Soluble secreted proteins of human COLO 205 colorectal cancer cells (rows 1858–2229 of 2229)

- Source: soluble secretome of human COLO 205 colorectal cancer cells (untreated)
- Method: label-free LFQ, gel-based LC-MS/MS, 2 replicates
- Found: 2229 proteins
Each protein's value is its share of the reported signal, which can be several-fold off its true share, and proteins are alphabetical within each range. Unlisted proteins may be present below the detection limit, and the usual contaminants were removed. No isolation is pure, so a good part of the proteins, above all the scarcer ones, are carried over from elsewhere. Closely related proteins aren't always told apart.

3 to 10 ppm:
Gene name	Protein	Annotated in
AACS	Acetoacetyl-CoA synthetase	cytoplasm and cytosol
AAR2	Protein AAR2 homolog	
ABR	Active breakpoint cluster region-related protein	cell projection and dendritic spine
ABRAXAS2	BRISC complex subunit Abraxas 2	cytoplasm and nucleus
ACIN1	Apoptotic chromatin condensation inducer in the nucleus	nucleus and nucleoplasm
ACOT1/ACOT2	Acyl-coenzyme A thioesterase 1	cytoplasm and cytosol
ACOT13	Acyl-coenzyme A thioesterase 13	cytoplasm and cytosol
ACP2	Lysosomal acid phosphatase	lysosome
ACP6	Lysophosphatidic acid phosphatase type 6	mitochondrion
ACYP2	Acylphosphatase-2	
ADGRL1	Adhesion G protein-coupled receptor L1	cell membrane and cell projection
AFDN	Afadin	cell junction and adherens junction
AIDA	Axin interactor, dorsalization-associated protein	
AKR7A3	Aldo-keto reductase family 7 member A3	cytoplasm
ANAPC10	Anaphase-promoting complex subunit 10	
ANK3/ANK2/ANK1	Ankyrin-3	cytoplasm and cytoskeleton
AP1S1	AP-1 complex subunit sigma-1A	Golgi and cytoplasmic vesicle membrane
APPL1	DCC-interacting protein 13-alpha	early endosome membrane and nucleus
ARID1A	AT-rich interactive domain-containing protein 1A	nucleus
ARL6IP1	ADP-ribosylation factor-like protein 6-interacting protein 1	endomembrane system and endoplasmic reticulum
ASAP2	Arf-GAP with SH3 domain, ANK repeat and PH domain-containing protein 2	cytoplasm and Golgi
ATG5	Autophagy protein 5	cytoplasm and preautophagosomal structure membrane
ATP5F1A	ATP synthase F(1) complex subunit alpha, mitochondrial	mitochondrion and cell membrane
ATP6V1E1/ATP6V1E2	V-type proton ATPase subunit E 1	apical cell membrane and cytoplasmic vesicle
AXL	Tyrosine-protein kinase receptor UFO	cell membrane
BACC1	BPTF-associated chromatin complex component 1	nucleus
BAG3	BAG family molecular chaperone regulator 3	nucleus and cytoplasm
BAG6	Large proline-rich protein BAG6	cytoplasm and cytosol
BAIAP2L1	BAR/IMD domain-containing adapter protein 2-like 1	cytoplasm and cytoskeleton
BCAS2	Pre-mRNA-splicing factor SPF27	nucleus and nucleolus
BCLAF1	Bcl-2-associated transcription factor 1	cytoplasm and nucleus
BIN1	Myc box-dependent-interacting protein 1	nucleus and cytoplasm
BLVRA	Biliverdin reductase A	cytoplasm and cytosol
BPNT2	Golgi-resident adenosine 3',5'-bisphosphate 3'-phosphatase	Golgi
BZW1	eIF5-mimic protein 2	
CA11	Carbonic anhydrase-related protein 11	secreted
CAMSAP3	Calmodulin-regulated spectrin-associated protein 3	cytoplasm and cytoskeleton
CBX5	Chromobox protein homolog 5	nucleus and chromosome
CCDC134	Coiled-coil domain-containing protein 134	endoplasmic reticulum and secreted
CCDC6	Coiled-coil domain-containing protein 6	cytoplasm and cytoskeleton
CDK5RAP3	CDK5 regulatory subunit-associated protein 3	endoplasmic reticulum and cytoplasm
CDKN2AIP	CDKN2A-interacting protein	nucleus and nucleoplasm
CDON	Cell adhesion molecule-related/down-regulated by oncogenes	cell membrane
CELF1/CELF2	CUGBP Elav-like family member 1	nucleus and cytoplasm
CHERP	Calcium homeostasis endoplasmic reticulum protein	cytoplasm and perinuclear region
CHRD	Chordin	secreted
CLASP1	CLIP-associating protein 1	cytoplasm and cytoskeleton
CLNS1A	Methylosome subunit pICln	cytoplasm and cytosol
COASY	Bifunctional coenzyme A synthase	cytoplasm and mitochondrion
COG7	Conserved oligomeric Golgi complex subunit 7	Golgi
COLGALT1	Procollagen galactosyltransferase 1	endoplasmic reticulum
COPG2	Coatomer subunit gamma-2	cytoplasm and cytosol
COPS7A	COP9 signalosome complex subunit 7a	cytoplasm and nucleus
CPD	Carboxypeptidase D	cell membrane
CPNE1	Copine-1	nucleus and cytoplasm
CPPED1	Serine/threonine-protein phosphatase CPPED1	cytoplasm
CPSF3	Cleavage and polyadenylation specificity factor subunit 3	nucleus
CRELD2	Protein disulfide isomerase CRELD2	endoplasmic reticulum
CSK/MATK	Tyrosine-protein kinase CSK	cytoplasm and cell membrane
CSTF3	Cleavage stimulation factor subunit 3	nucleus
CUL2	Cullin-2	nucleus
CUL4A	Cullin-4A	
CUL5	Cullin-5	nucleus
CXADR	Coxsackievirus and adenovirus receptor	cell membrane and basolateral cell membrane
DBN1	Drebrin	cytoplasm and cell projection
DCBLD1	Discoidin, CUB and LCCL domain-containing protein 1	membrane
DCK	Deoxycytidine kinase	nucleus
DCTN4	Dynactin subunit 4	cytoplasm and cytoskeleton
DDC	Aromatic-L-amino-acid decarboxylase	
DHPS	Deoxyhypusine synthase	
DHRS11	Dehydrogenase/reductase SDR family member 11	secreted
DHX36	ATP-dependent DNA/RNA helicase DHX36	nucleus and cytoplasm
DNAJC17	DnaJ homolog subfamily C member 17	cytoplasm and nucleus
DNM1	Dynamin-1	cell membrane and membrane
DPY30	Protein dpy-30 homolog	nucleus and Golgi
DUSP12	Dual specificity protein phosphatase 12	nucleus and cytoplasm
EIF2B2	Translation initiation factor eIF2B subunit beta	cytoplasm and cytosol
EIF2B3	Translation initiation factor eIF2B subunit gamma	cytoplasm and cytosol
EIPR1	EARP and GARP complex-interacting protein 1	Golgi
ELP1	Elongator complex protein 1	cytoplasm and nucleus
EML3	Echinoderm microtubule-associated protein-like 3	cytoplasm and cytoskeleton
ENAH/EVL	Protein enabled homolog	cytoplasm and cytoskeleton
ENOSF1	Mitochondrial enolase superfamily member 1	mitochondrion
EPB41L2	Band 4.1-like protein 2	cytoplasm and cytoskeleton
EPS15L1	Epidermal growth factor receptor substrate 15-like 1	cell membrane and nucleus
EREG	Proepiregulin	secreted and extracellular space
ETFA	Electron transfer flavoprotein subunit alpha, mitochondrial	mitochondrion
ETFB	Electron transfer flavoprotein subunit beta	mitochondrion
EVPL	Envoplakin	cell junction and desmosome
EXOSC1	Exosome complex component CSL4	nucleus and nucleolus
EXOSC6	Exosome complex component MTR3	cytoplasm and nucleus
FAM91A1/LINC00869	Protein FAM91A1	Golgi and cytoplasmic vesicle
FERMT1	Fermitin family homolog 1	cytoplasm and cytoskeleton
FGFR2	Fibroblast growth factor receptor 2	cell membrane and Golgi
FLOT2	Flotillin-2	cell membrane and membrane
FSTL3	Follistatin-related protein 3	secreted and nucleus
FYN	Tyrosine-protein kinase Fyn	cytoplasm and nucleus
GALNT4	Polypeptide N-acetylgalactosaminyltransferase 4	Golgi
GAPVD1	GTPase-activating protein and VPS9 domain-containing protein 1	membrane and endosome
GAR1	H/ACA ribonucleoprotein complex subunit 1	nucleus and nucleolus
GGPS1	Geranylgeranyl pyrophosphate synthase	cytoplasm and perinuclear region
GINS3	DNA replication complex GINS protein PSF3	nucleus and chromosome
GINS4	DNA replication complex GINS protein SLD5	nucleus and chromosome
GLCE	D-glucuronyl C5-epimerase	Golgi
GOLGA3	Golgin subfamily A member 3	cytoplasm and Golgi
GOLGB1	Golgin subfamily B member 1	Golgi
GOLIM4	Golgi integral membrane protein 4	Golgi and endosome membrane
GORASP2	Golgi reassembly-stacking protein 2	Golgi and endoplasmic reticulum
GSK3A	Glycogen synthase kinase-3 alpha	
GSK3B	Glycogen synthase kinase-3 beta	cytoplasm and nucleus
GSTM3	Glutathione S-transferase Mu 3	cytoplasm
HDGFL2/HDGFL3	Hepatoma-derived growth factor-related protein 2	nucleus and cytoplasm
HGH1	Protein HGH1 homolog	
HINT2	Adenosine 5'-monophosphoramidase HINT2	mitochondrion
HIP1R	Huntingtin-interacting protein 1-related protein	cytoplasm and perinuclear region
HMOX2	Heme oxygenase 2	microsome membrane and endoplasmic reticulum
HPDL	4-hydroxyphenylpyruvate dioxygenase-like protein	mitochondrion
HSPA14	Heat shock 70 kDa protein 14	cytoplasm and cytosol
HTRA2/HTRA3	Serine protease HTRA2, mitochondrial	mitochondrion and endoplasmic reticulum
IARS2	Isoleucine--tRNA ligase, mitochondrial	mitochondrion
IFT25	Intraflagellar transport protein 25 homolog	cell projection and cilium
IK	Protein Red	nucleus and nucleoplasm
IL13RA1	Interleukin-13 receptor subunit alpha-1	membrane
IL1RAP	Interleukin-1 receptor accessory protein	cell membrane and secreted
INTS13	Integrator complex subunit 13	nucleus and cytoplasm
IRF6	Interferon regulatory factor 6	nucleus and cytoplasm
ISG20	Interferon-stimulated gene 20 kDa protein	nucleus and nucleolus
JPT2	Jupiter microtubule associated homolog 2	cytoplasm and nucleus
KIF13B/KIF13A	Kinesin-like protein KIF13B	cytoplasm and cytoskeleton
KIRREL1	Kin of IRRE-like protein 1	cell membrane
KLC4/KLC3	Kinesin light chain 4	cytoplasm and cytoskeleton
KPNA6/KPNA5	Importin subunit alpha-7	
LEO1	RNA polymerase-associated protein LEO1	nucleus
LRP5	Low-density lipoprotein receptor-related protein 5	membrane and endoplasmic reticulum
LRPPRC	Leucine-rich PPR motif-containing protein, mitochondrial	mitochondrion and nucleus
LRRC1	Leucine-rich repeat-containing protein 1	cytoplasm and membrane
LRRC20	Leucine-rich repeat-containing protein 20	
MAN1A2	Mannosyl-oligosaccharide 1,2-alpha-mannosidase IB	Golgi
MCCC2	Methylcrotonoyl-CoA carboxylase beta chain, mitochondrial	mitochondrion
MCMBP	Mini-chromosome maintenance complex-binding protein	nucleus
MEGF8	Multiple epidermal growth factor-like domains protein 8	membrane
METTL26	Methyltransferase-like 26	
MFAP1	Microfibrillar-associated protein 1	nucleus
MFNG/HSD11B2	Beta-1,3-N-acetylglucosaminyltransferase manic fringe	Golgi
MPRIP	Myosin phosphatase Rho-interacting protein	cytoplasm and cytoskeleton
NADSYN1	Glutamine-dependent NAD(+) synthetase	
NAE1	NEDD8-activating enzyme E1 regulatory subunit	cell membrane
NCDN	Neurochondrin	cytoplasm and cytosol
NDUFV2	NADH dehydrogenase [ubiquinone] flavoprotein 2, mitochondrial	mitochondrion
NEFM/INA	Neurofilament medium polypeptide	cytoplasm and cytoskeleton
NFYC	Nuclear transcription factor Y subunit gamma	nucleus
NIBAN1	Protein Niban 1	cytoplasm and membrane
NRP1	Neuropilin-1	secreted and mitochondrion
NSMCE1	Non-structural maintenance of chromosomes element 1 homolog	nucleus and chromosome
NUDT2	Bis(5'-nucleosyl)-tetraphosphatase [asymmetrical]	
NUP214	Nuclear pore complex protein Nup214	nucleus and nuclear pore complex
NUP50	Nuclear pore complex protein Nup50	nucleus and nuclear pore complex
NUSAP1	Nucleolar and spindle-associated protein 1	cytoplasm and nucleus
OAT	Ornithine aminotransferase, mitochondrial	mitochondrion
OGFOD1	Prolyl 3-hydroxylase OGFOD1	cytoplasm and nucleus
OGFR	Opioid growth factor receptor	cytoplasm and nucleus
OPLAH	5-oxoprolinase	cytoplasm and cytosol
OSGEP	tRNA N6-adenosine threonylcarbamoyltransferase	cytoplasm and nucleus
OVCA2	Esterase OVCA2	
PAPOLA/PAPOLB	Poly(A) polymerase alpha	cytoplasm and nucleus
PARVA	Alpha-parvin	cell junction and focal adhesion
PCDHGA10/PCDHGA11/PCDHGA5/…	Protocadherin gamma-A10	cell membrane
PCOLCE	Procollagen C-endopeptidase enhancer 1	secreted
PCSK5	Proprotein convertase subtilisin/kexin type 5	secreted and endomembrane system
PDCD4	Programmed cell death protein 4	nucleus and cytoplasm
PDE12	2',5'-phosphodiesterase 12	mitochondrion
PDIA5	Protein disulfide-isomerase A5	endoplasmic reticulum
PDS5A	Sister chromatid cohesion protein PDS5 homolog A	nucleus
PGGT1B	Geranylgeranyl transferase type-1 subunit beta	
PGK2	Phosphoglycerate kinase 2	cytoplasm
PIK3R1/PIK3R3	Phosphatidylinositol 3-kinase regulatory subunit alpha	
PLEKHA6	Pleckstrin homology domain-containing family A member 6	
PLIN3	Perilipin-3	lipid droplet and endosome membrane
PLXNA2/PLXNA4	Plexin-A2	cell membrane
PNN	Pinin	nucleus and cell junction
PODXL	Podocalyxin	apical cell membrane and cell projection
POLD2	DNA polymerase delta subunit 2	nucleus
POLDIP2	Polymerase delta-interacting protein 2	mitochondrion and nucleus
POLR1C	DNA-directed RNA polymerases I and III subunit RPAC1	nucleus and nucleolus
POLR2A	DNA-directed RNA polymerase II subunit RPB1	nucleus and cytoplasm
POLR2B	DNA-directed RNA polymerase II subunit RPB2	nucleus
POLR2D	DNA-directed RNA polymerase II subunit RPB4	nucleus
POR	NADPH--cytochrome P450 reductase	endoplasmic reticulum
PPCDC	Phosphopantothenoylcysteine decarboxylase	
PPM1B	Protein phosphatase 1B	cytoplasm and cytosol
PPP1CC	Serine/threonine-protein phosphatase PP1-gamma catalytic subunit	cytoplasm and nucleus
PPP1R12A	Protein phosphatase 1 regulatory subunit 12A	cytoplasm and cytoskeleton
PPP3R1	Calcineurin subunit B type 1	cytoplasm and cytosol
PPP4C	Serine/threonine-protein phosphatase 4 catalytic subunit	cytoplasm and nucleus
PPP6R3	Serine/threonine-protein phosphatase 6 regulatory subunit 3	cytoplasm and nucleus
PRCP	Lysosomal Pro-X carboxypeptidase	lysosome
PREPL	Prolyl endopeptidase-like	cytoplasm and cytosol
PRP4K	Serine/threonine-protein kinase PRP4 homolog	nucleus and chromosome
PRPF31	U4/U6 small nuclear ribonucleoprotein Prp31	nucleus and cajal body
PRPF40A	Pre-mRNA-processing factor 40 homolog A	nucleus
PRPSAP2	Phosphoribosyl pyrophosphate synthase-associated protein 2	
PSMG1	Proteasome assembly chaperone 1	cytoplasm and endoplasmic reticulum
PTPN1	Tyrosine-protein phosphatase non-receptor type 1	endoplasmic reticulum
PTPN6	Tyrosine-protein phosphatase non-receptor type 6	cytoplasm and nucleus
PTPRB/PTPRO	Receptor-type tyrosine-protein phosphatase beta	membrane
PUDP	Pseudouridine-5'-phosphatase	
PUS1	Pseudouridylate synthase 1 homolog	mitochondrion and nucleus
PYCR1/PYCR2	Pyrroline-5-carboxylate reductase 1, mitochondrial	mitochondrion
RAB18	Ras-related protein Rab-18	endoplasmic reticulum and Golgi
RAB1A	Ras-related protein Rab-1A	Golgi and endoplasmic reticulum
RAB5B	Ras-related protein Rab-5B	cell membrane and early endosome membrane
RABGAP1/RABGAP1L	Rab GTPase-activating protein 1	cytoplasm and cytosol
RABGGTB	Geranylgeranyl transferase type-2 subunit beta	
RAP1GDS1	Rap1 GTPase-GDP dissociation stimulator 1	cytoplasm and cytosol
RBBP5	Retinoblastoma-binding protein 5	nucleus
RBM26	RNA-binding protein 26	
RBM39	RNA-binding protein 39	nucleus
RBM4/RBM4B	RNA-binding protein 4	nucleus and nucleolus
RBMXL1	RNA binding motif protein, X-linked-like-1	nucleus
RBMXL2	RNA-binding motif protein, X-linked-like-2	nucleus
RCN2	Reticulocalbin-2	endoplasmic reticulum
RGMB	Repulsive guidance molecule B	cell membrane and membrane raft
RGS10	Regulator of G-protein signaling 10	cytoplasm and cytosol
RIOX2	Ribosomal oxygenase 2	nucleus and nucleolus
RRM2	Ribonucleoside-diphosphate reductase subunit M2	cytoplasm and nucleus
RSF1	Remodeling and spacing factor 1	nucleus
RTF1	RNA polymerase-associated protein RTF1 homolog	nucleus and nucleoplasm
SAMD9	Sterile alpha motif domain-containing protein 9	cytoplasm
SAP18	Histone deacetylase complex subunit SAP18	nucleus and cytoplasm
SCFD1	Sec1 family domain-containing protein 1	cytoplasm and endoplasmic reticulum
SCRIB	Protein scribble homolog	cell membrane and cell junction
SCRN2	Secernin-2	
SCRN3	Secernin-3	
SEC14L2	SEC14-like protein 2	cytoplasm and nucleus
SEC24D	Protein transport protein Sec24D	cytoplasmic vesicle and copii-coated vesicle membrane
SEMA4C	Semaphorin-4C	postsynaptic density membrane and cytoplasmic vesicle
SETD3	Actin-histidine N-methyltransferase	cytoplasm and nucleus
SETD7	Histone-lysine N-methyltransferase SETD7	nucleus and chromosome
SF3B4	Splicing factor 3B subunit 4	nucleus
SF3B5	Splicing factor 3B subunit 5	nucleus
SH2D4A	SH2 domain-containing protein 4A	cytoplasm
SH3GLB2	Endophilin-B2	cytoplasm
SMARCC1	SWI/SNF complex subunit SMARCC1	nucleus and cytoplasm
SMPDL3B	Acid sphingomyelinase-like phosphodiesterase 3b	secreted and cell membrane
SNAPIN	SNARE-associated protein Snapin	membrane and cytoplasm
SNRPG/SNRPGP15	Small nuclear ribonucleoprotein G	cytoplasm and cytosol
SNW1	SNW domain-containing protein 1	nucleus
SPG21	Maspardin	cytoplasm and cytosol
SRP68	Signal recognition particle subunit SRP68	cytoplasm and nucleus
SRP72	Signal recognition particle subunit SRP72	cytoplasm and endoplasmic reticulum
SRPRA	Signal recognition particle receptor subunit alpha	endoplasmic reticulum
SRSF11	Serine/arginine-rich splicing factor 11	nucleus
ST3GAL2	CMP-N-acetylneuraminate-beta-galactosamide-alpha-2,3-sialyltransferase 2	Golgi and secreted
STAG1	Cohesin subunit SA-1	nucleus and chromosome
STAMBPL1	AMSH-like protease	
STAT3	Signal transducer and activator of transcription 3	cytoplasm and nucleus
STAU1	Double-stranded RNA-binding protein Staufen homolog 1	cytoplasm and rough endoplasmic reticulum
TAX1BP3	Tax1-binding protein 3	cytoplasm and nucleus
TBC1D4/TBC1D1	TBC1 domain family member 4	cytoplasm
TERF2IP	Telomeric repeat-binding factor 2-interacting protein 1	nucleus and cytoplasm
THOC3	THO complex subunit 3	nucleus
TIMM9	Mitochondrial import inner membrane translocase subunit Tim9	mitochondrion
TIPRL	TIP41-like protein	cytoplasm
TMBIM1	Protein lifeguard 3	membrane and lysosome
TNFSF15	Tumor necrosis factor ligand superfamily member 15	membrane and secreted
TP53	Cellular tumor antigen p53	cytoplasm and nucleus
TP53I3	Quinone oxidoreductase PIG3	
TRIM33	E3 ubiquitin-protein ligase TRIM33	nucleus
TRIOBP	TRIO and F-actin-binding protein	nucleus and cytoplasm
TRIR	Telomerase RNA component interacting RNase	
TTC3	E3 ubiquitin-protein ligase TTC3	nucleus and cytoplasm
TUBA4A	Tubulin alpha-4A chain	cytoplasm and cytoskeleton
TXNL4A	Thioredoxin-like protein 4A	nucleus
U2AF1/U2AF1L4	Splicing factor U2AF 35 kDa subunit	nucleus
UBA6	Ubiquitin-like modifier-activating enzyme 6	
UBAP2	Ubiquitin-associated protein 2	nucleus and chromosome
UBE2H	Ubiquitin-conjugating enzyme E2 H	
UBR1	E3 ubiquitin-protein ligase UBR1	cytoplasm and cytosol
UBXN7	UBX domain-containing protein 7	nucleus
UFL1	E3 UFM1-protein ligase 1	endoplasmic reticulum and cytoplasm
UNG	Uracil-DNA glycosylase	mitochondrion and nucleus
USP15	Ubiquitin carboxyl-terminal hydrolase 15	cytoplasm and nucleus
VPS25	Vacuolar protein-sorting-associated protein 25	cytoplasm and endosome membrane
VPS26B	Vacuolar protein sorting-associated protein 26B	cytoplasm and membrane
VSIR	V-type immunoglobulin domain-containing suppressor of T-cell activation	cell membrane
VWA5A	von Willebrand factor A domain-containing protein 5A	
WBP11	WW domain-binding protein 11	nucleus and cytoplasm
WDR13	WD repeat-containing protein 13	nucleus
WDR43	WD repeat-containing protein 43	nucleus and nucleolus
WDR45B	WD repeat domain phosphoinositide-interacting protein 3	preautophagosomal structure and lysosome
WDR48	WD repeat-containing protein 48	nucleus and cytoplasm
WNK1/WNK4	Serine/threonine-protein kinase WNK1	cytoplasm and nucleus
YLPM1	YLP motif-containing protein 1	nucleus
ZC3H15	Zinc finger CCCH domain-containing protein 15	cytoplasm and nucleus
ZFAND6	AN1-type zinc finger protein 6	cytoplasm

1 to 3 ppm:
Gene	Name	Annotated in
AKT2	RAC-beta serine/threonine-protein kinase	cytoplasm and nucleus
ARFGAP2	ADP-ribosylation factor GTPase-activating protein 2	cytoplasm and Golgi
ASPSCR1	Tether containing UBX domain for GLUT4	endomembrane system and endoplasmic reticulum
B4GALT3	Beta-1,4-galactosyltransferase 3	Golgi
BCL2L13	Bcl-2-like protein 13	mitochondrion and nucleus
BOD1L1	Biorientation of chromosomes in cell division protein 1-like 1	chromosome
CCNK	Cyclin-K	nucleus
CHD1	Chromodomain-helicase-DNA-binding protein 1	nucleus and cytoplasm
CHST12	Carbohydrate sulfotransferase 12	Golgi
CTR9	RNA polymerase-associated protein CTR9 homolog	nucleus
DCUN1D4	DCN1-like protein 4	nucleus
DDX27	Probable ATP-dependent RNA helicase DDX27	nucleus and nucleolus
DENND10/DENND10P1	DENN domain-containing protein 10	late endosome
DGCR2	Integral membrane protein DGCR2/IDD	membrane
DLGAP4	Disks large-associated protein 4	membrane
EFL1	Elongation factor-like GTPase 1	
FAM98A	Protein FAM98A	
FCGBP	IgGFc-binding protein	secreted
FHL2	Four and a half LIM domains protein 2	cytoplasm and nucleus
FJX1	Four-jointed box protein 1	secreted
GDPGP1	GDP-D-glucose phosphorylase 1	cytoplasm
HLA-E	HLA class I histocompatibility antigen, alpha chain E	cell membrane and Golgi
HTRA1	Serine protease HTRA1	cell membrane and secreted
HYPK	Huntingtin-interacting protein K	nucleus and cytoplasm
INSR	Insulin receptor	cell membrane and late endosome
IWS1	Protein IWS1 homolog	nucleus
KLK8	Kallikrein-8	secreted and cytoplasm
MAPKAPK2/TSSK3/PRKY/…	MAP kinase-activated protein kinase 2	cytoplasm and nucleus
MSI2	RNA-binding protein Musashi homolog 2	cytoplasm
MTM1	Myotubularin	cytoplasm and cell membrane
NELFE	Negative elongation factor E	nucleus and chromosome
NOSIP	Nitric oxide synthase-interacting protein	cytoplasm and nucleus
NRP2	Neuropilin-2	membrane and secreted
NUFIP2	FMR1-interacting protein NUFIP2	nucleus and cytoplasm
PDS5B	Sister chromatid cohesion protein PDS5 homolog B	nucleus
RANGRF	Ran guanine nucleotide release factor	nucleus and cytoplasm
RPP40	Ribonuclease P protein subunit p40	nucleus and nucleolus
RSL1D1	Ribosomal L1 domain-containing protein 1	nucleus and nucleolus
RUFY1	RUN and FYVE domain-containing protein 1	early endosome membrane
RXRA/RXRB/RXRG	Retinoic acid receptor RXR-alpha	nucleus and cytoplasm
SEH1L	Nucleoporin SEH1	chromosome and centromere
SHOC2	Leucine-rich repeat protein SHOC-2	cytoplasm and nucleus
SMARCA4/SMARCA2	SWI/SNF-related matrix-associated actin-dependent regulator of chromatin subfamily A member 4	nucleus
SMCHD1	Structural maintenance of chromosomes flexible hinge domain-containing protein 1	chromosome
SMNDC1	Survival of motor neuron-related-splicing factor 30	nucleus and cajal body
STAT6	Signal transducer and activator of transcription 6	cytoplasm and nucleus
STEEP1	STING ER exit protein	cytoplasm and endoplasmic reticulum
STK3	Serine/threonine-protein kinase 3	cytoplasm and nucleus
SUMF1	Formylglycine-generating enzyme	endoplasmic reticulum
TBCC	Tubulin-specific chaperone C	cytoplasm
TERF2	Telomeric repeat-binding factor 2	nucleus and chromosome
THOC6	THO complex subunit 6	nucleus
UBQLN2	Ubiquilin-2	cytoplasm and nucleus
UPF2	Regulator of nonsense transcripts 2	cytoplasm and perinuclear region
UXT	Protein UXT	cytoplasm and nucleus
VPS33A	Vacuolar protein sorting-associated protein 33A	cytoplasmic vesicle and late endosome membrane
WBP4	WW domain-binding protein 4	nucleus
WTAP	Pre-mRNA-splicing regulator WTAP	nucleus and nucleoplasm
YAF2	YY1-associated factor 2	nucleus
ZC3H13	Zinc finger CCCH domain-containing protein 13	nucleus and nucleoplasm
ZC3H4	Zinc finger CCCH domain-containing protein 4	chromosome

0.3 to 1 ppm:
Gene	Name	Annotated in
ADH6	Alcohol dehydrogenase 6	cytoplasm
CREB1/CREM	Cyclic AMP-responsive element-binding protein 1	nucleus
DNAJC21	DnaJ homolog subfamily C member 21	cytoplasm and nucleus
FOCAD	Focadhesin	cell junction and focal adhesion
FOXK1/FOXK2	Forkhead box protein K1	nucleus and cytoplasm
HEATR3	HEAT repeat-containing protein 3	
IBA57	Iron-sulfur cluster assembly factor IBA57, mitochondrial	mitochondrion
IGSF10	Immunoglobulin superfamily member 10	secreted
KPTN	KICSTOR complex protein kaptin	lysosome and cell projection
MPHOSPH10	U3 small nucleolar ribonucleoprotein protein MPP10	nucleus and nucleolus
NACA4P	Putative nascent polypeptide-associated complex subunit alpha-like protein	
PELO	Protein pelota homolog	cytoplasm
PHF3	PHD finger protein 3	
PIH1D1	PIH1 domain-containing protein 1	nucleus
ZBTB7A	Zinc finger and BTB domain-containing protein 7A	nucleus

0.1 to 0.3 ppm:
Gene	Protein name	Annotated in
TLK1	Serine/threonine-protein kinase tousled-like 1	nucleus